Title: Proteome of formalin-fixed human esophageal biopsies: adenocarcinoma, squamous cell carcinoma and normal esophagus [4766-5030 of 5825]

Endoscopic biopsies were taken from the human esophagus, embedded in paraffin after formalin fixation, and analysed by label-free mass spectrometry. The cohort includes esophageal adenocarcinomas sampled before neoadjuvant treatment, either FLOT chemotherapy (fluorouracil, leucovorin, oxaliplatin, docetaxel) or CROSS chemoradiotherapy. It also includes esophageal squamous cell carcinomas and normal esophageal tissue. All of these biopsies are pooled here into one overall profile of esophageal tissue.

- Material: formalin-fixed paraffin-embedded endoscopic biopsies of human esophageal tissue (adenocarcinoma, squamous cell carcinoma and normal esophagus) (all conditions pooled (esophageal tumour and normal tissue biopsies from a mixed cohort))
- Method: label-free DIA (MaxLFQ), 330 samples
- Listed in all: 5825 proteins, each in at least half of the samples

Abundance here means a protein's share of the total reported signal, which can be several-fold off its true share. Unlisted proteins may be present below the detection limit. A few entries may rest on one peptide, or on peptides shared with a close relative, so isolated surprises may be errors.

rank,gene,protein,share (ppm),seen in
4766,PVR,Poliovirus receptor,8.4,201/330
4767,SORL1,Sortilin-related receptor,8.4,238/330
4768,HSD17B8,(3R)-3-hydroxyacyl-CoA dehydrogenase,8.4,283/330
4769,ARIH1,E3 ubiquitin-protein ligase ARIH1,8.4,322/330
4770,ATG16L1,Autophagy-related protein 16-1,8.4,306/330
4771,ERN2,Serine/threonine-protein kinase/endoribonuclease IRE2,8.4,189/330
4772,TUT7,Terminal uridylyltransferase 7,8.3,300/330
4773,RUNDC1,RUN domain-containing protein 1,8.3,210/330
4774,PLEKHF1,Pleckstrin homology domain-containing family F member 1,8.3,219/330
4775,GFM2,"Ribosome-releasing factor 2, mitochondrial",8.3,261/330
4776,NR2C2AP,Nuclear receptor 2C2-associated protein,8.3,315/330
4777,HEATR5B,HEAT repeat-containing protein 5B,8.3,312/330
4778,POLR3A,DNA-directed RNA polymerase III subunit RPC1,8.3,213/330
4779,BCL2L13,Bcl-2-like protein 13,8.3,231/330
4780,CYB5B,Cytochrome b5 type B,8.3,268/330
4781,MED15,Mediator of RNA polymerase II transcription subunit 15,8.3,246/330
4782,ZC3H13,Zinc finger CCCH domain-containing protein 13,8.3,270/330
4783,ARSB,Arylsulfatase B,8.3,305/330
4784,PAPLN,Papilin,8.3,287/330
4785,ANP32E,Acidic leucine-rich nuclear phosphoprotein 32 family member E,8.3,322/330
4786,FER1L6,Fer-1-like protein 6,8.3,170/330
4787,PLD1,Phospholipase D1,8.3,267/330
4788,DFFB,DNA fragmentation factor subunit beta,8.2,258/330
4789,PLXDC2,Plexin domain-containing protein 2,8.2,315/330
4790,MANBA,Beta-mannosidase,8.2,217/330
4791,SLC27A1,Long-chain fatty acid transport protein 1,8.2,285/330
4792,VPS37C,Vacuolar protein sorting-associated protein 37C,8.2,304/330
4793,CD276,CD276 antigen,8.2,172/330
4794,SUSD2,Sushi domain-containing protein 2,8.2,245/330
4795,HPDL,4-hydroxyphenylpyruvate dioxygenase-like protein,8.2,208/330
4796,SHKBP1,SH3KBP1-binding protein 1,8.2,271/330
4797,SLU7,Pre-mRNA-splicing factor SLU7,8.2,277/330
4798,RIF1,Telomere-associated protein RIF1,8.2,285/330
4799,ULK3,Serine/threonine-protein kinase ULK3,8.2,314/330
4800,NMT2,Glycylpeptide N-tetradecanoyltransferase 2,8.2,259/330
4801,ADA2,Adenosine deaminase 2,8.1,270/330
4802,TAPT1,Transmembrane anterior posterior transformation protein 1 homolog,8.1,280/330
4803,FAM3A,Protein FAM3A,8.1,198/330
4804,DNMBP,Dynamin-binding protein,8.1,258/330
4805,DOCK5,Dedicator of cytokinesis protein 5,8.1,240/330
4806,SDHAF2,"Succinate dehydrogenase assembly factor 2, mitochondrial",8.1,264/330
4807,TCF25,Ribosome quality control complex subunit TCF25,8.1,303/330
4808,PABPC4L,Polyadenylate-binding protein 4-like,8.1,267/330
4809,MED22,Mediator of RNA polymerase II transcription subunit 22,8.1,268/330
4810,OTUD4,OTU domain-containing protein 4,8.1,305/330
4811,DCUN1D5,DCN1-like protein 5,8.1,267/330
4812,PCYOX1L,Prenylcysteine oxidase 1-like,8.1,292/330
4813,PHACTR4,Phosphatase and actin regulator 4,8.1,295/330
4814,PARG,Poly(ADP-ribose) glycohydrolase,8.1,270/330
4815,RING1,E3 ubiquitin-protein ligase RING1,8,252/330
4816,DCAF5,DDB1- and CUL4-associated factor 5,8,311/330
4817,MACO1,Macoilin,8,302/330
4818,DNAAF10,Dynein axonemal assembly factor 10,8,220/330
4819,B3GALT6,"Beta-1,3-galactosyltransferase 6",8,213/330
4820,ACP3,Prostatic acid phosphatase,8,233/330
4821,INTS4,Integrator complex subunit 4,8,291/330
4822,TRAFD1,TRAF-type zinc finger domain-containing protein 1,8,316/330
4823,FHIP1A,FHF complex subunit HOOK-interacting protein 1A,8,309/330
4824,IRAK1,Interleukin-1 receptor-associated kinase 1,8,277/330
4825,ARPIN,Arpin,8,217/330
4826,ZHX2,Zinc fingers and homeoboxes protein 2,8,210/330
4827,INPP5K,Inositol polyphosphate 5-phosphatase K,8,313/330
4828,KLHL9/KLHL13,Kelch-like protein 9,8,249/330
4829,REL,Proto-oncogene c-Rel,8,311/330
4830,CCDC50,Coiled-coil domain-containing protein 50,8,235/330
4831,KIAA0319L,Dyslexia-associated protein KIAA0319-like protein,8,287/330
4832,PAXBP1,PAX3- and PAX7-binding protein 1,8,251/330
4833,HNRNPDL,Heterogeneous nuclear ribonucleoprotein D-like,8,180/330
4834,RCSD1,CapZ-interacting protein,7.9,293/330
4835,MAPKAPK3,MAP kinase-activated protein kinase 3,7.9,216/330
4836,PCOLCE,Procollagen C-endopeptidase enhancer 1,7.9,315/330
4837,SYNRG,Synergin gamma,7.9,219/330
4838,TRAPPC13,Trafficking protein particle complex subunit 13,7.9,234/330
4839,GABARAPL2,Gamma-aminobutyric acid receptor-associated protein-like 2,7.9,320/330
4840,EXOC6,Exocyst complex component 6,7.9,238/330
4841,CPNE2,Copine-2,7.9,269/330
4842,MMRN1,Multimerin-1,7.9,276/330
4843,MME,Neprilysin,7.9,242/330
4844,C2orf49,Ashwin,7.8,208/330
4845,FAM120B,Constitutive coactivator of peroxisome proliferator-activated receptor gamma,7.8,292/330
4846,GPR173,Probable G-protein coupled receptor 173,7.8,276/330
4847,ERAL1,"GTPase Era, mitochondrial",7.8,266/330
4848,LETMD1,LETM1 domain-containing protein 1,7.8,201/330
4849,DUSP3,Dual specificity protein phosphatase 3,7.8,248/330
4850,CCDC25,Coiled-coil domain-containing protein 25,7.8,207/330
4851,GNG5,Guanine nucleotide-binding protein G(I)/G(S)/G(O) subunit gamma-5,7.8,256/330
4852,RPF1,Ribosome production factor 1,7.8,264/330
4853,RASA3,Ras GTPase-activating protein 3,7.8,280/330
4854,TMPRSS11A,Transmembrane protease serine 11A,7.8,176/330
4855,IGF2BP3,Insulin-like growth factor 2 mRNA-binding protein 3,7.8,227/330
4856,SULT1A3/SULT1A4,Sulfotransferase 1A3,7.8,233/330
4857,AJUBA,LIM domain-containing protein ajuba,7.8,268/330
4858,ANTXR1,Anthrax toxin receptor 1,7.8,286/330
4859,TRAPPC8,Trafficking protein particle complex subunit 8,7.8,321/330
4860,SNIP1,Smad nuclear-interacting protein 1,7.8,262/330
4861,RBMX2,"RNA-binding motif protein, X-linked 2",7.8,229/330
4862,SMAD5,Mothers against decapentaplegic homolog 5,7.8,222/330
4863,MICU1,"Calcium uptake protein 1, mitochondrial",7.7,244/330
4864,TBC1D10C,Carabin,7.7,243/330
4865,APOL3,Apolipoprotein L3,7.7,235/330
4866,RARS2,"Probable arginine--tRNA ligase, mitochondrial",7.7,244/330
4867,FBXL18,F-box/LRR-repeat protein 18,7.7,247/330
4868,DCAF11,DDB1- and CUL4-associated factor 11,7.7,281/330
4869,ATG2B,Autophagy-related protein 2 homolog B,7.7,233/330
4870,ANAPC5,Anaphase-promoting complex subunit 5,7.7,234/330
4871,ATP7A,Copper-transporting ATPase 1,7.7,255/330
4872,QRICH1,Transcriptional regulator QRICH1,7.7,293/330
4873,LIMD1,LIM domain-containing protein 1,7.7,309/330
4874,DCP1A,mRNA-decapping enzyme 1A,7.7,308/330
4875,XPO4,Exportin-4,7.7,305/330
4876,FCN3,Ficolin-3,7.7,212/330
4877,SH3D19,SH3 domain-containing protein 19,7.7,312/330
4878,ARHGAP35,Rho GTPase-activating protein 35,7.6,242/330
4879,F10,Coagulation factor X,7.6,291/330
4880,SAP130,Histone deacetylase complex subunit SAP130,7.6,240/330
4881,ENG,Endoglin,7.6,230/330
4882,MOXD1,DBH-like monooxygenase protein 1,7.6,247/330
4883,RBKS,Ribokinase,7.6,303/330
4884,SRP19,Signal recognition particle 19 kDa protein,7.6,303/330
4885,DFFA,DNA fragmentation factor subunit alpha,7.6,306/330
4886,ARHGAP12,Rho GTPase-activating protein 12,7.6,229/330
4887,ARHGAP5,Rho GTPase-activating protein 5,7.6,306/330
4888,ARID2,AT-rich interactive domain-containing protein 2,7.6,239/330
4889,MBNL2,Muscleblind-like protein 2,7.6,281/330
4890,CBLL1,E3 ubiquitin-protein ligase Hakai,7.6,284/330
4891,XRCC4,DNA repair protein XRCC4,7.6,248/330
4892,CHD3,Chromodomain-helicase-DNA-binding protein 3,7.5,242/330
4893,TTC7A,Tetratricopeptide repeat protein 7A,7.5,277/330
4894,TCEAL3,Transcription elongation factor A protein-like 3,7.5,302/330
4895,RAB6B,Ras-related protein Rab-6B,7.5,250/330
4896,EVL,Ena/VASP-like protein,7.5,283/330
4897,RAB11FIP5,Rab11 family-interacting protein 5,7.5,286/330
4898,MAN2C1,Alpha-mannosidase 2C1,7.5,262/330
4899,SMYD3,Histone-lysine N-methyltransferase SMYD3,7.5,167/330
4900,EPN2,Epsin-2,7.5,249/330
4901,MGAT5,"Alpha-1,6-mannosylglycoprotein 6-beta-N-acetylglucosaminyltransferase A",7.5,260/330
4902,HDDC3,"Guanosine-3',5'-bis(diphosphate) 3'-pyrophosphohydrolase MESH1",7.5,249/330
4903,ALG11,"GDP-Man:Man(3)GlcNAc(2)-PP-Dol alpha-1,2-mannosyltransferase",7.5,311/330
4904,NSUN4,5-cytosine rRNA methyltransferase NSUN4,7.5,264/330
4905,PPP3R1,Calcineurin subunit B type 1,7.5,178/330
4906,TEKT4,Tektin-4,7.5,181/330
4907,MAST4,Microtubule-associated serine/threonine-protein kinase 4,7.5,240/330
4908,WWP2,NEDD4-like E3 ubiquitin-protein ligase WWP2,7.5,304/330
4909,PNISR,Arginine/serine-rich protein PNISR,7.5,291/330
4910,KIAA1191,Putative monooxygenase p33MONOX,7.5,297/330
4911,UNG,Uracil-DNA glycosylase,7.4,225/330
4912,NFYC,Nuclear transcription factor Y subunit gamma,7.4,210/330
4913,TMEM106B,Transmembrane protein 106B,7.4,276/330
4914,ACTR10,Actin-related protein 10,7.4,278/330
4915,IGHD,Immunoglobulin heavy constant delta,7.4,206/330
4916,PTPRG,Receptor-type tyrosine-protein phosphatase gamma,7.4,239/330
4917,KLF5,Krueppel-like factor 5,7.4,261/330
4918,ARB2A,Cotranscriptional regulator ARB2A,7.4,291/330
4919,YTHDF1,YTH domain-containing family protein 1,7.4,250/330
4920,ADGRG1,Adhesion G-protein coupled receptor G1,7.4,234/330
4921,CHCHD4,Mitochondrial intermembrane space import and assembly protein 40,7.4,278/330
4922,SRGAP2,SLIT-ROBO Rho GTPase-activating protein 2,7.3,217/330
4923,C1orf52,UPF0690 protein C1orf52,7.3,238/330
4924,MAP1LC3B2/MAP1LC3B,Microtubule-associated protein 1 light chain 3 beta 2,7.3,182/330
4925,RGS10,Regulator of G-protein signaling 10,7.3,308/330
4926,PRXL2B,Prostamide/prostaglandin F synthase,7.3,287/330
4927,FAM174A,Membrane protein FAM174A,7.3,249/330
4928,CLDN3,Claudin-3,7.3,217/330
4929,FBXO38,F-box only protein 38,7.3,197/330
4930,GTF2E1,General transcription factor IIE subunit 1,7.3,268/330
4931,NOL3,Nucleolar protein 3,7.3,261/330
4932,PCF11,Pre-mRNA cleavage complex 2 protein Pcf11,7.3,246/330
4933,WDR5,WD repeat-containing protein 5,7.3,224/330
4934,TARBP2,RISC-loading complex subunit TARBP2,7.3,297/330
4935,CHORDC1,Cysteine and histidine-rich domain-containing protein 1,7.3,232/330
4936,NTMT1,N-terminal Xaa-Pro-Lys N-methyltransferase 1,7.3,327/330
4937,GPAT3,Glycerol-3-phosphate acyltransferase 3,7.2,219/330
4938,COMMD5,COMM domain-containing protein 5,7.2,223/330
4939,IGLV3-19,Immunoglobulin lambda variable 3-19,7.2,227/330
4940,FNTB,Protein farnesyltransferase subunit beta,7.2,303/330
4941,POLR1F,DNA-directed RNA polymerase I subunit RPA43,7.2,194/330
4942,GLE1,mRNA export factor GLE1,7.2,255/330
4943,NISCH,Nischarin,7.2,225/330
4944,SETMAR,Histone-lysine N-methyltransferase SETMAR,7.2,224/330
4945,MCRIP1,Mapk-regulated corepressor-interacting protein 1,7.2,286/330
4946,TMT1A,Thiol S-methyltransferase TMT1A,7.2,267/330
4947,MYO5C,Unconventional myosin-Vc,7.2,249/330
4948,UBQLN2,Ubiquilin-2,7.2,325/330
4949,MAP4K5,Mitogen-activated protein kinase kinase kinase kinase 5,7.2,244/330
4950,LRRC1,Leucine-rich repeat-containing protein 1,7.2,255/330
4951,BAG5,BAG family molecular chaperone regulator 5,7.2,292/330
4952,RASSF5,Ras association domain-containing protein 5,7.2,210/330
4953,MIER1,Mesoderm induction early response protein 1,7.1,280/330
4954,UBE2Q1/UBE2Q2,Ubiquitin-conjugating enzyme E2 Q1,7.1,254/330
4955,CLPTM1L,Lipid scramblase CLPTM1L,7.1,213/330
4956,CAMSAP1,Calmodulin-regulated spectrin-associated protein 1,7.1,239/330
4957,COQ10B,"Coenzyme Q-binding protein COQ10 homolog B, mitochondrial",7.1,260/330
4958,RNF31,E3 ubiquitin-protein ligase RNF31,7.1,272/330
4959,HTRA3,Serine protease HTRA3,7.1,171/330
4960,CHD1L,Chromodomain-helicase-DNA-binding protein 1-like,7.1,276/330
4961,SUGP1,SURP and G-patch domain-containing protein 1,7.1,222/330
4962,ACTR1B,Beta-centractin,7.1,256/330
4963,TTYH3,Protein tweety homolog 3,7.1,219/330
4964,POLD3,DNA polymerase delta subunit 3,7.1,289/330
4965,SLC39A7,Zinc transporter SLC39A7,7.1,303/330
4966,BRD1,Bromodomain-containing protein 1,7.1,320/330
4967,TTC22,Tetratricopeptide repeat protein 22,7.1,283/330
4968,RAB11A,Ras-related protein Rab-11A,7.1,213/330
4969,POP4,Ribonuclease P protein subunit p29,7.1,286/330
4970,DAB2IP,Disabled homolog 2-interacting protein,7.1,255/330
4971,NUDT18,8-oxo-dGDP phosphatase NUDT18,7.1,242/330
4972,AHR,Aryl hydrocarbon receptor,7.1,216/330
4973,ABHD17B,Alpha/beta hydrolase domain-containing protein 17B,7.1,240/330
4974,LAMTOR2,Ragulator complex protein LAMTOR2,7.1,173/330
4975,AASS,"Alpha-aminoadipic semialdehyde synthase, mitochondrial",7.1,259/330
4976,ABAT,"4-aminobutyrate aminotransferase, mitochondrial",7.1,208/330
4977,TSPYL1,Testis-specific Y-encoded-like protein 1,7.1,232/330
4978,FHIP1B,FHF complex subunit HOOK-interacting protein 1B,7.1,262/330
4979,PRUNE1,Exopolyphosphatase PRUNE1,7,288/330
4980,FBXO7,F-box only protein 7,7,273/330
4981,KRT3,"Keratin, type II cytoskeletal 3",7,172/330
4982,RHPN2,Rhophilin-2,7,215/330
4983,RNF169,E3 ubiquitin-protein ligase RNF169,7,241/330
4984,CDS1,Phosphatidate cytidylyltransferase 1,7,222/330
4985,C7orf25,UPF0415 protein C7orf25,7,185/330
4986,SPART,Spartin,7,272/330
4987,FUCA2,Plasma alpha-L-fucosidase,7,254/330
4988,NOL11,Nucleolar protein 11,7,208/330
4989,SIPA1L3,Signal-induced proliferation-associated 1-like protein 3,7,230/330
4990,RMC1,Regulator of MON1-CCZ1 complex,7,234/330
4991,TMEM245,Transmembrane protein 245,7,319/330
4992,CDKAL1,Threonylcarbamoyladenosine tRNA methylthiotransferase,7,182/330
4993,HELZ,Probable helicase with zinc finger domain,6.9,265/330
4994,KRT74,"Keratin, type II cytoskeletal 74",6.9,191/330
4995,GALNT5,Polypeptide N-acetylgalactosaminyltransferase 5,6.9,199/330
4996,TRMT5,tRNA (guanine(37)-N(1))-methyltransferase,6.9,261/330
4997,WDR82,WD repeat-containing protein 82,6.9,303/330
4998,ARHGAP10,Rho GTPase-activating protein 10,6.9,260/330
4999,RBM19,Probable RNA-binding protein 19,6.9,316/330
5000,SSR3,Translocon-associated protein subunit gamma,6.9,233/330
5001,CWC15,Spliceosome-associated protein CWC15 homolog,6.9,213/330
5002,MCTP2,Multiple C2 and transmembrane domain-containing protein 2,6.9,299/330
5003,SLC30A9,"Proton-coupled zinc antiporter SLC30A9, mitochondrial",6.9,251/330
5004,BICDL2,BICD family-like cargo adapter 2,6.9,266/330
5005,CCDC186,Coiled-coil domain-containing protein 186,6.9,203/330
5006,PODN,Podocan,6.8,192/330
5007,PSME4,Proteasome activator complex subunit 4,6.8,315/330
5008,ZGPAT,Zinc finger CCCH-type with G patch domain-containing protein,6.8,295/330
5009,MRPL33,Large ribosomal subunit protein bL33m,6.8,303/330
5010,UBE2L6,Ubiquitin/ISG15-conjugating enzyme E2 L6,6.8,196/330
5011,ITPKC,Inositol-trisphosphate 3-kinase C,6.8,281/330
5012,YIF1B,Protein YIF1B,6.8,276/330
5013,LFNG,"Beta-1,3-N-acetylglucosaminyltransferase lunatic fringe",6.7,177/330
5014,RPS6KB1,Ribosomal protein S6 kinase beta-1,6.7,220/330
5015,SSU72,RNA polymerase II subunit A C-terminal domain phosphatase SSU72,6.7,239/330
5016,RPS6KB2,Ribosomal protein S6 kinase beta-2,6.7,293/330
5017,PON1,Serum paraoxonase/arylesterase 1,6.7,308/330
5018,MTUS1,Microtubule-associated tumor suppressor 1,6.7,191/330
5019,PREX1,"Phosphatidylinositol 3,4,5-trisphosphate-dependent Rac exchanger 1 protein",6.7,297/330
5020,KATNA1,Katanin p60 ATPase-containing subunit A1,6.7,250/330
5021,ANXA9,Annexin A9,6.7,169/330
5022,TRAF2,TNF receptor-associated factor 2,6.7,300/330
5023,SPARCL1,SPARC-like protein 1,6.7,251/330
5024,M6PR,Cation-dependent mannose-6-phosphate receptor,6.7,270/330
5025,RPS19BP1,Active regulator of SIRT1,6.7,272/330
5026,RNASEL,2-5A-dependent ribonuclease,6.6,284/330
5027,PI4K2B,Phosphatidylinositol 4-kinase type 2-beta,6.6,237/330
5028,SCD,Stearoyl-CoA desaturase,6.6,230/330
5029,MCFD2,Multiple coagulation factor deficiency protein 2,6.6,230/330
5030,SAAL1,Protein SAAL1,6.6,205/330